Lamtor1 (Ragulator complex protein LAMTOR1) in Rattus norvegicus

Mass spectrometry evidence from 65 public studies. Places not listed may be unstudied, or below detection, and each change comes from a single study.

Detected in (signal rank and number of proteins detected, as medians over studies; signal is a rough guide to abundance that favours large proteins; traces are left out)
Sertoli cells [rank 610 of 4400 (1 study)]
NR8383 cells [rank 700 of 3700 (2 studies, 500 to 900)]
bone marrow mesenchymal stromal cells [rank 1000 of 7300 (1 study)]
spleen [rank 790 of 2600 (1 study)]
kidney tubules [rank 1300 of 5900 (1 study)]
atrial cardiomyocytes [rank 1300 of 4400 (1 study)]
cerebellar white matter [rank 1400 of 4900 (1 study)]
left ventricle [rank 1600 of 5400 (1 study)]
cardiomyocytes [rank 1500 of 4000 (3 studies, 510 to 2500)]
spermatids [rank 1500 of 4200 (1 study)]
glomerulus [rank 1900 of 6200 (1 study)]
thymus [rank 1500 of 3800 (1 study)]
NR8383 macrophages [rank 890 of 1300 (1 study)]
cerebellum molecular layer [rank 1800 of 5100 (1 study)]
kidney [rank 1300 of 2900 (5 studies, 1100 to 3500)]
spermatocytes [rank 1600 of 4300 (1 study)]
cultured neuronal cells [rank 2000 of 6300 (1 study)]
submandibular gland [rank 1700 of 4700 (1 study)]
right ventricle [rank 1900 of 5300 (1 study)]
INS-1 cells [rank 1900 of 5000 (1 study)]
cardiac fibroblasts [rank 1400 of 2800 (1 study)]
astrocytes [rank 1600 of 3700 (1 study)]
heart [rank 1800 of 4300 (8 studies, middle half 1300 to 2200)]
heart ventricle [rank 1300 of 2100 (1 study)]
prostate [rank 1700 of 3900 (1 study)]
lung [rank 2000 of 5100 (3 studies, 1100 to 2300)]
heart left ventricle [rank 1700 of 3400 (3 studies, 1600 to 2100)]
PC12 cells [rank 1700 of 3600 (1 study)]
right atrium [rank 2200 of 5700 (1 study)]
testis [rank 1600 of 3000 (4 studies, 1400 to 2600)]
cortical neurons [rank 1700 of 3300 (2 studies, 1300 to 2100)]
left atrium [rank 2300 of 5600 (1 study)]
hippocampus [rank 2300 of 5600 (5 studies, 1600 to 3900)]
heart primordium [rank 2700 of 7200 (1 study)]
INS-1 832/13 cells [rank 1900 of 3200 (1 study)]
liver [rank 2000 of 3600 (8 studies, middle half 1600 to 2100)]
INS-1E cells [rank 2600 of 6300 (2 studies, 1700 to 3500)]
neurointermediate lobe of pituitary [rank 2800 of 7400 (2 studies, 2600 to 3100)]
brain [rank 1900 of 3200 (4 studies, 1500 to 2700)]
primitive heart tube [rank 3000 of 7100 (1 study)]
skeletal muscle [rank 2100 of 3400 (1 study)]
spinal cord [rank 2600 of 4900 (3 studies, 1600 to 3300)]
RCS cells [rank 2200 of 3400 (1 study)]
neocortex [rank 2200 of 3300 (1 study)]
medial amygdala [rank 2900 of 4500 (1 study)]
frontal cortex [rank 3000 of 4800 (1 study)]

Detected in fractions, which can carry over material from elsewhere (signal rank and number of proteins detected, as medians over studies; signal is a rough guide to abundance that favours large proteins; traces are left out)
INS-1E cells, nucleus [rank 1000 of 9300 (1 study)]

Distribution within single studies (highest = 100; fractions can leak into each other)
spleen 100, kidney 80, lung 62, heart 52, down to skeletal muscle 31
fractions of INS-1E cells: nucleus 100, whole 15, membranes 14, cytoplasm 1

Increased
angiotumoroid (tumor cells plus microvascular fragments) vs tumor cell spheroid [angiotumoroids of primary rat breast tumor cells co-cultured with adipose-derived microvascular fragments in low-attachment culture vs spheroids of primary rat breast tumor cells grown in low-attachment culture]: 1.7× (n=4)

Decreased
7-day myotubes vs undifferentiated myoblasts [membrane-enriched fraction of rat L6 myoblast cell line differentiated into myotubes]: 1.4× (n=3)

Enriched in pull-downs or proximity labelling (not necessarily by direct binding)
AKAP2 immunoprecipitation vs control IgG [anti-AKAP2 immunoprecipitations from primary rat cardiac fibroblasts]: quantified only in AKAP2 IP (n=3)

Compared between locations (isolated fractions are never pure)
cytoplasm vs total lysate [Rattus norvegicus INS-1E cells]: 12× lower (n=3)
nucleus vs total lysate [Rattus norvegicus INS-1E cells]: 6.4× higher (n=3)
kidney vs liver [Rattus norvegicus]: 1.5× higher (n=3)
left atrium vs left ventricle [heart tissue of rats]: 2× lower (n=3)
lung vs kidney [Rattus norvegicus]: 1.6× lower (n=4)
leg muscle vs kidney [Rattus norvegicus]: 1.7× lower (n=4)
testis vs kidney [Rattus norvegicus]: 1.8× lower (n=4)

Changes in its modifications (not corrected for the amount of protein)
S39 phosphorylation (Q6P791): aripiprazole vs untreated [differentiated rat L6 myotubes]: quantified only in aripiprazole (n=4)
S42 phosphorylation (Q6P791): aripiprazole vs untreated [differentiated rat L6 myotubes]: quantified only in aripiprazole (n=4)
S63 phosphorylation (Q6P791): DNP vs untreated [differentiated rat L6 myotubes]: quantified only in DNP (n=4)
S63 phosphorylation (Q6P791): aripiprazole vs untreated [differentiated rat L6 myotubes]: quantified only in aripiprazole (n=4)